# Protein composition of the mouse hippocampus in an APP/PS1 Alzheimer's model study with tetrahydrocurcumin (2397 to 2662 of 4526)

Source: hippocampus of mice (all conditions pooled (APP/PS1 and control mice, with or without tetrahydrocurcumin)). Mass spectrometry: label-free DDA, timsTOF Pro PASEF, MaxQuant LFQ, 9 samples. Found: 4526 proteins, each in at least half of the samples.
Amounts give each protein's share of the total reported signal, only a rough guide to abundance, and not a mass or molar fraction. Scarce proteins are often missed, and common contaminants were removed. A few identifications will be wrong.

2397. SERPINE1 mRNA-binding protein 1 (Serbp1)  56 ppm
2398. Ribosyldihydronicotinamide dehydrogenase [quinone] (Nqo2)  56 ppm
2399. Small COPII coat GTPase SAR1B (Sar1b)  56 ppm
2400. BTB/POZ domain-containing protein 8 (Btbd8)  56 ppm
2401. AP-1 complex subunit sigma-1A (Ap1s1)  56 ppm, detected in 8 of 9
2402. NAD(P)H oxidoreductase RTN4IP1, mitochondrial (Rtn4ip1)  56 ppm
2403. DnaJ homolog subfamily B member 4 (Dnajb4)  56 ppm
2404. Proliferation-associated protein 2G4 (Pa2g4)  55 ppm
2405. RAC-alpha serine/threonine-protein kinase (Akt1)  55 ppm
2406. Large ribosomal subunit protein uL2 (Rpl8)  55 ppm
2407. Plexin-C1 (Plxnc1)  55 ppm
2408. Cleavage stimulation factor subunit 2 (Cstf2)  55 ppm
2409. TP53-binding protein 1 (Tp53bp1)  55 ppm
2410. ELAV-like protein 1 (Elavl1)  55 ppm
2411. Profilin-2 (Pfn2)  55 ppm
2412. Mannosyl-oligosaccharide glucosidase (Mogs)  55 ppm
2413. Palmitoyl-protein thioesterase ABHD10, mitochondrial (Abhd10)  55 ppm
2414. Nocturnin (Noct)  55 ppm
2415. Ryanodine receptor 1 (Ryr1)  55 ppm
2416. LIM and calponin homology domains-containing protein 1 (Limch1)  55 ppm
2417. Kv channel-interacting protein 4 (Kcnip4)  55 ppm
2418. Dedicator of cytokinesis protein 7 (Dock7)  55 ppm
2419. Murinoglobulin-1 (Mug1)  55 ppm
2420. Sorting nexin-30 (Snx30)  55 ppm
2421. Constitutive coactivator of PPAR-gamma-like protein 2 (Fam120c)  55 ppm
2422. TBC domain-containing protein kinase-like protein (Tbck)  55 ppm
2423. Protein tweety homolog 3 (Ttyh3)  55 ppm
2424. Ubiquitin carboxyl-terminal hydrolase 46 (Usp46)  55 ppm
2425. Protein zyg-11 homolog B (Zyg11b)  55 ppm
2426. Leucine-rich repeat-containing protein 57 (Lrrc57)  54 ppm
2427. Ubiquinone biosynthesis O-methyltransferase, mitochondrial (Coq3)  54 ppm
2428. RNA-binding protein 39 (Rbm39)  54 ppm
2429. Rho guanine nucleotide exchange factor 17 (Arhgef17)  54 ppm
2430. CDC42 small effector protein 2 (Cdc42se2)  54 ppm, detected in 8 of 9
2431. Receptor-type tyrosine-protein phosphatase F (Ptprf)  54 ppm
2432. Ubiquitin carboxyl-terminal hydrolase 4 (Usp4)  54 ppm
2433. Lysosome membrane protein 2 (Scarb2)  54 ppm
2434. Thyrotropin-releasing hormone-degrading ectoenzyme (Trhde)  54 ppm
2435. Calpain small subunit 1 (Capns1)  54 ppm
2436. Transmembrane protein 43 (Tmem43)  54 ppm
2437. Exocyst complex component 6 (Exoc6)  54 ppm
2438. Glycerophosphocholine phosphodiesterase GPCPD1 (Gpcpd1)  54 ppm
2439. Leucine-rich repeat LGI family member 3 (Lgi3)  54 ppm
2440. Amyloid beta precursor like protein 2 (Aplp2)  54 ppm
2441. SURP and G-patch domain-containing protein 2 (Sugp2)  54 ppm
2442. RUN domain-containing protein 3A (Rundc3a)  53 ppm
2443. Disintegrin and metalloproteinase domain-containing protein 10 (Adam10)  53 ppm
2444. Glycylpeptide N-tetradecanoyltransferase 2 (Nmt2)  53 ppm
2445. L-fucose kinase (Fcsk)  53 ppm
2446. Amyloid-beta A4 precursor protein-binding family A member 2 (Apba2)  53 ppm
2447. Gamma-aminobutyric acid receptor subunit alpha-5 (Gabra5)  53 ppm
2448. ATP synthase mitochondrial F1 complex assembly factor 1 (Atpaf1)  53 ppm
2449. ELKS/Rab6-interacting/CAST family member 1 (Erc1)  53 ppm
2450. Aldehyde dehydrogenase family 3 member B1 (Aldh3b1)  53 ppm
2451. Methionine aminopeptidase 1 (Metap1)  53 ppm
2452. ADP-ribosylhydrolase ARH3 (Adprs)  53 ppm
2453. Cullin-4B (Cul4b)  53 ppm
2454. Small nuclear ribonucleoprotein Sm D1 (Snrpd1)  53 ppm
2455. Acyl-CoA-binding domain-containing protein 6 (Acbd6)  53 ppm
2456. BRI3-binding protein (Bri3bp)  53 ppm
2457. GTPase KRas (Kras)  53 ppm, detected in 7 of 9
2458. NADH dehydrogenase [ubiquinone] 1 alpha subcomplex subunit 7 (Ndufa7)  52 ppm, detected in 8 of 9
2459. Ras-related protein Rab-4B (Rab4b)  52 ppm
2460. CREB-regulated transcription coactivator 1 (Crtc1)  52 ppm
2461. Amyloid-beta A4 precursor protein-binding family A member 1 (Apba1)  52 ppm
2462. Branched-chain-amino-acid aminotransferase, mitochondrial (Bcat2)  52 ppm
2463. Programmed cell death protein 4 (Pdcd4)  52 ppm
2464. Phosphatidylinositol 3,4,5-trisphosphate-dependent Rac exchanger 1 protein (Prex1)  52 ppm
2465. Protein flightless-1 homolog (Flii)  52 ppm
2466. Importin subunit alpha-7 (Kpna6)  52 ppm
2467. Protein phosphatase 1B (Ppm1b)  52 ppm
2468. Metabotropic glutamate receptor 1 (Grm1)  52 ppm
2469. FERRY endosomal RAB5 effector complex subunit 3 (Ferry3)  52 ppm
2470. Protein cereblon (Crbn)  52 ppm
2471. Cytoglobin (Cygb)  52 ppm
2472. Vacuolar protein-sorting-associated protein 25 (Vps25)  52 ppm
2473. Synaptosomal-associated protein 29 (Snap29)  52 ppm
2474. Acyl-coenzyme A thioesterase 2, mitochondrial (Acot2)  52 ppm
2475. Proton-coupled zinc antiporter SLC30A1 (Slc30a1)  52 ppm
2476. WD repeat-containing protein 82 (Wdr82)  52 ppm
2477. Phospholysine phosphohistidine inorganic pyrophosphate phosphatase (Lhpp)  52 ppm
2478. G protein-activated inward rectifier potassium channel 1 (Kcnj3)  52 ppm
2479. Protein phosphatase 1F (Ppm1f)  52 ppm
2480. Echinoderm microtubule-associated protein-like 1 (Eml1)  52 ppm
2481. Superkiller complex protein 8 (Skic8)  52 ppm
2482. Alanyl-tRNA editing protein Aarsd1 (Aarsd1)  52 ppm
2483. Poly [ADP-ribose] polymerase 1 (Parp1)  52 ppm
2484. Collagen alpha-1(IV) chain (Col4a1)  52 ppm
2485. Protein Aster-B (Gramd1b)  52 ppm
2486. Polyadenylate-binding protein-interacting protein 1 (Paip1)  52 ppm
2487. Protein FAM163B (Fam163b)  52 ppm
2488. Heterochromatin protein 1-binding protein 3 (Hp1bp3)  52 ppm
2489. Rho GDP-dissociation inhibitor 2 (Arhgdib)  52 ppm
2490. Probable leucine--tRNA ligase, mitochondrial (Lars2)  51 ppm
2491. Clathrin light chain B (Cltb)  51 ppm
2492. Ras-related protein Rab-9B (Rab9b)  51 ppm
2493. A-kinase anchor protein 9 (Akap9)  51 ppm, detected in 7 of 9
2494. Aromatic-L-amino-acid decarboxylase (Ddc)  51 ppm
2495. Glutathione synthetase (Gss)  51 ppm
2496. Cleavage and polyadenylation specificity factor subunit 6 (Cpsf6)  51 ppm
2497. Glutamate receptor ionotropic, delta-1 (Grid1)  51 ppm
2498. Ras-related protein Rab-22A (Rab22a)  51 ppm
2499. ATP-binding cassette sub-family F member 1 (Abcf1)  51 ppm
2500. Sodium-coupled neutral amino acid transporter 3 (Slc38a3)  51 ppm
2501. Arylsulfatase A (Arsa)  51 ppm
2502. Tudor and KH domain-containing protein (Tdrkh)  51 ppm
2503. Semaphorin-7A (Sema7a)  51 ppm
2504. Cytohesin-3 (Cyth3)  51 ppm
2505. Sorting nexin-27 (Snx27)  51 ppm
2506. Eukaryotic peptide chain release factor subunit 1 (Etf1)  51 ppm
2507. Transmembrane 9 superfamily member 2 (Tm9sf2)  51 ppm
2508. Scaffold protein ILK (Ilk)  51 ppm
2509. Fatty acid-binding protein, brain (Fabp7)  51 ppm
2510. Complement C1q subcomponent subunit A (C1qa)  51 ppm
2511. Large ribosomal subunit protein eL27 (Rpl27)  51 ppm
2512. Ubiquitin recognition factor in ER-associated degradation protein 1 (Ufd1)  51 ppm
2513. Guanine nucleotide-binding protein G(i) subunit alpha-3 (Gnai3)  51 ppm
2514. Ephrin type-B receptor 2 (Ephb2)  51 ppm
2515. Large ribosomal subunit protein eL21 (Rpl21)  51 ppm
2516. Exportin-4 (Xpo4)  51 ppm, detected in 5 of 9
2517. Elongator complex protein 3 (Elp3)  51 ppm
2518. Galectin-1 (Lgals1)  51 ppm
2519. Glutamate carboxypeptidase 2 (Folh1)  51 ppm
2520. Mammalian ependymin-related protein 1 (Epdr1)  51 ppm
2521. Plexin-A2 (Plxna2)  51 ppm
2522. Pyridoxine-5'-phosphate oxidase (Pnpo)  50 ppm
2523. Serine/threonine-protein phosphatase 2A 56 kDa regulatory subunit alpha isoform (Ppp2r5a)  50 ppm
2524. PRKCA-binding protein (Pick1)  50 ppm
2525. Nuclear protein localization protein 4 homolog (Nploc4)  50 ppm
2526. VPS10 domain-containing receptor SorCS2 (Sorcs2)  50 ppm
2527. Renin receptor (Atp6ap2)  50 ppm
2528. Spliceosome associated factor 3, U4/U6 recycling protein (Sart3)  50 ppm
2529. Phosphatidate cytidylyltransferase, mitochondrial (Tamm41)  50 ppm
2530. AFG1-like ATPase (Afg1l)  50 ppm
2531. Mesencephalic astrocyte-derived neurotrophic factor (Manf)  50 ppm
2532. 3-oxoacyl-[acyl-carrier-protein] reductase (Cbr4)  50 ppm
2533. Metal transporter CNNM1 (Cnnm1)  50 ppm
2534. Nuclear receptor-binding protein 2 (Nrbp2)  50 ppm
2535. Electrogenic aspartate/glutamate antiporter SLC25A13, mitochondrial (Slc25a13)  50 ppm
2536. ER membrane protein complex subunit 8 (Emc8)  50 ppm
2537. Mitochondrial potassium channel ATP-binding subunit (Abcb8)  50 ppm
2538. Autophagy-related protein 9A (Atg9a)  50 ppm
2539. Integrin beta-8 (Itgb8)  50 ppm
2540. Son of sevenless homolog 1 (Sos1)  49 ppm
2541. MICOS complex subunit Mic27 (Apool)  49 ppm
2542. Small nuclear ribonucleoprotein Sm D2 (Snrpd2)  49 ppm, detected in 7 of 9
2543. ER membrane protein complex subunit 3 (Emc3)  49 ppm
2544. Luc7-like protein 3 (Luc7l3)  49 ppm
2545. Potassium voltage-gated channel subfamily A member 1 (Kcna1)  49 ppm
2546. COMM domain-containing protein 9 (Commd9)  49 ppm
2547. Holocytochrome c-type synthase (Hccs)  49 ppm
2548. Leucine zipper transcription factor-like protein 1 (Lztfl1)  49 ppm
2549. Poly [ADP-ribose] polymerase tankyrase-1 (Tnks)  49 ppm, detected in 5 of 9
2550. Nardilysin (Nrdc)  49 ppm
2551. N-terminal EF-hand calcium-binding protein 1 (Necab1)  49 ppm
2552. Oxygen-dependent coproporphyrinogen-III oxidase, mitochondrial (Cpox)  49 ppm
2553. Voltage-dependent calcium channel subunit alpha-2/delta-2 (Cacna2d2)  49 ppm
2554. F-box only protein 21 (Fbxo21)  49 ppm
2555. ADP-ribosylation factor-like protein 6 (Arl6)  49 ppm
2556. Phosphorylase b kinase regulatory subunit alpha, skeletal muscle isoform (Phka1)  48 ppm
2557. Neurosecretory protein VGF (Vgf)  48 ppm
2558. ERI1 exoribonuclease 3 (Eri3)  48 ppm
2559. NHS-like protein 2 (Nhsl2)  48 ppm
2560. 2-aminoethanethiol dioxygenase (Ado)  48 ppm
2561. Proline dehydrogenase 1, mitochondrial (Prodh)  48 ppm
2562. Peptidyl-glycine alpha-amidating monooxygenase (Pam)  48 ppm
2563. APC membrane recruitment protein 2 (Amer2)  48 ppm
2564. Kinesin-like protein KIF3A (Kif3a)  48 ppm
2565. E3 ubiquitin-protein ligase CBL (Cbl)  48 ppm
2566. Malectin (Mlec)  48 ppm
2567. Ras GTPase-activating-like protein IQGAP1 (Iqgap1)  48 ppm
2568. Apoptosis-stimulating of p53 protein 1 (Ppp1r13b)  48 ppm
2569. WD repeat-containing protein 41 (Wdr41)  48 ppm
2570. Echinoderm microtubule-associated protein-like 2 (Eml2)  48 ppm
2571. N-terminal kinase-like protein (Scyl1)  48 ppm
2572. Tyrosine-protein phosphatase non-receptor type 5 (Ptpn5)  48 ppm
2573. Complement C1q subcomponent subunit C (C1qc)  48 ppm
2574. Kynurenine--oxoglutarate transaminase 3 (Kyat3)  48 ppm
2575. Rap guanine nucleotide exchange factor-like 1 (Rapgefl1)  48 ppm
2576. SH2 domain-containing protein 5 (Sh2d5)  48 ppm
2577. Sorting nexin-6 (Snx6)  48 ppm
2578. Tubulointerstitial nephritis antigen-like (Tinagl1)  48 ppm
2579. RNA helicase aquarius (Aqr)  48 ppm
2580. Vesicular integral-membrane protein VIP36 (Lman2)  47 ppm
2581. Serine/threonine-protein kinase PAK 3 (Pak3)  47 ppm, detected in 8 of 9
2582. Flavin reductase (NADPH) (Blvrb)  47 ppm
2583. Transcription elongation factor SPT5 (Supt5h)  47 ppm
2584. Splicing factor 1 (Sf1)  47 ppm
2585. VPS35 endosomal protein-sorting factor-like (Vps35l)  47 ppm
2586. Neuropilin-2 (Nrp2)  47 ppm
2587. Serine/threonine-protein kinase TBK1 (Tbk1)  47 ppm
2588. Potassium voltage-gated channel subfamily KQT member 2 (Kcnq2)  47 ppm
2589. DENN domain-containing protein 10 (Dennd10)  47 ppm
2590. Teneurin-3 (Tenm3)  47 ppm
2591. Small ribosomal subunit protein eS21 (Rps21)  47 ppm
2592. KH domain-containing RNA-binding protein QKI (Qki)  47 ppm
2593. Major facilitator superfamily domain-containing protein 4A (Mfsd4a)  47 ppm
2594. Katanin p80 WD40 repeat-containing subunit B1 (Katnb1)  47 ppm
2595. Protein EFR3 homolog A (Efr3a)  47 ppm
2596. UDP-N-acetylhexosamine pyrophosphorylase-like protein 1 (Uap1l1)  47 ppm
2597. Brain-enriched guanylate kinase-associated protein (Begain)  47 ppm
2598. Dystrophia myotonica WD repeat-containing protein (Dmwd)  47 ppm
2599. Splicing factor 3A subunit 3 (Sf3a3)  47 ppm
2600. Laminin subunit alpha-1 (Lama1)  46 ppm
2601. Coiled-coil domain-containing protein 90B, mitochondrial (Ccdc90b)  46 ppm
2602. Regulator of G-protein signaling 17 (Rgs17)  46 ppm
2603. Cation-independent mannose-6-phosphate receptor (Igf2r)  46 ppm
2604. Protein S100-A13 (S100a13)  46 ppm, detected in 7 of 9
2605. Serine/threonine-protein kinase 38-like (Stk38l)  46 ppm
2606. Endoplasmic reticulum transmembrane helix translocase (Atp13a1)  46 ppm
2607. Protein FAM171B (Fam171b)  46 ppm
2608. Ribosomal protein S6 kinase alpha-2 (Rps6ka2)  46 ppm
2609. Small ribosomal subunit protein eS28 (Rps28)  46 ppm
2610. Corrinoid adenosyltransferase MMAB (Mmab)  46 ppm
2611. RAB7A-interacting MON1-CCZ1 complex subunit 1 (Rimoc1)  46 ppm
2612. Huntingtin-interacting protein 1 (Hip1)  46 ppm
2613. Cannabinoid receptor 1 (Cnr1)  46 ppm
2614. Elongator complex protein 2 (Elp2)  45 ppm
2615. Protein FAM171A2 (Fam171a2)  45 ppm
2616. ADP-ribosylation factor GTPase-activating protein 2 (Arfgap2)  45 ppm
2617. N-chimaerin (Chn1)  45 ppm
2618. Sarcolemmal membrane-associated protein (Slmap)  45 ppm
2619. Guanine nucleotide-binding protein G(olf) subunit alpha (Gnal)  45 ppm
2620. GDP-mannose 4,6 dehydratase (Gmds)  45 ppm
2621. Receptor expression-enhancing protein 1 (Reep1)  45 ppm
2622. NADH-ubiquinone oxidoreductase chain 4 (Mtnd4)  45 ppm
2623. WASH complex subunit 4 (Washc4)  45 ppm
2624. Tryptophan 5-hydroxylase 2 (Tph2)  45 ppm
2625. F-box only protein 38 (Fbxo38)  45 ppm
2626. ADP-ribosylation factor-binding protein GGA1 (Gga1)  45 ppm
2627. Potassium-transporting ATPase alpha chain 1 (Atp4a)  45 ppm, detected in 8 of 9
2628. Rho GTPase-activating protein 26 (Arhgap26)  45 ppm
2629. Trafficking protein particle complex subunit 9 (Trappc9)  45 ppm
2630. Transient receptor potential cation channel subfamily V member 2 (Trpv2)  45 ppm
2631. Large ribosomal subunit protein P2 (Rplp2)  45 ppm
2632. Claudin-10 (Cldn10)  45 ppm
2633. Thioredoxin-related transmembrane protein 2 (Tmx2)  45 ppm
2634. Calcium-transporting ATPase type 2C member 1 (Atp2c1)  45 ppm
2635. Glutamate--cysteine ligase regulatory subunit (Gclm)  45 ppm
2636. Endoplasmic reticulum-Golgi intermediate compartment protein 1 (Ergic1)  45 ppm
2637. RWD domain-containing protein 1 (Rwdd1)  45 ppm
2638. Gamma-aminobutyric acid receptor subunit beta-1 (Gabrb1)  45 ppm
2639. Cyclin-dependent kinase 17 (Cdk17)  45 ppm
2640. Protein-glutamine gamma-glutamyltransferase 2 (Tgm2)  45 ppm
2641. Haloacid dehalogenase-like hydrolase domain-containing protein 3 (Hdhd3)  45 ppm
2642. Tripartite motif-containing protein 46 (Trim46)  44 ppm
2643. Carnitine O-palmitoyltransferase 1, liver isoform (Cpt1a)  44 ppm
2644. Acyl-coenzyme A thioesterase THEM4 (Them4)  44 ppm
2645. Phosphatidylinositol 4,5-bisphosphate 5-phosphatase A (Inpp5j)  44 ppm
2646. Protein HID1 (Hid1)  44 ppm
2647. Endophilin-B1 (Sh3glb1)  44 ppm
2648. Type II inositol 1,4,5-trisphosphate 5-phosphatase (Inpp5b)  44 ppm
2649. Exostosin-like 2 (Extl2)  44 ppm
2650. Carnitine O-palmitoyltransferase 2, mitochondrial (Cpt2)  44 ppm
2651. Ras-related protein Rab-8B (Rab8b)  44 ppm
2652. Dedicator of cytokinesis protein 1 (Dock1)  44 ppm
2653. E3 ubiquitin-protein ligase LRSAM1 (Lrsam1)  44 ppm
2654. Serine/threonine-protein phosphatase 6 regulatory ankyrin repeat subunit A (Ankrd28)  44 ppm
2655. Sphingosine 1-phosphate receptor 1 (S1pr1)  44 ppm, detected in 8 of 9
2656. Iron-sulfur cluster assembly factor IBA57, mitochondrial (Iba57)  44 ppm
2657. Methyltransferase-like 26 (Mettl26)  44 ppm
2658. Palmdelphin (Palmd)  44 ppm
2659. Developmentally-regulated GTP-binding protein 1 (Drg1)  44 ppm
2660. Mothers against decapentaplegic homolog 4 (Smad4)  44 ppm
2661. Tumor necrosis factor alpha-induced protein 8-like protein 3 (Tnfaip8l3)  44 ppm
2662. Plexin domain-containing protein 2 (Plxdc2)  44 ppm, detected in 6 of 9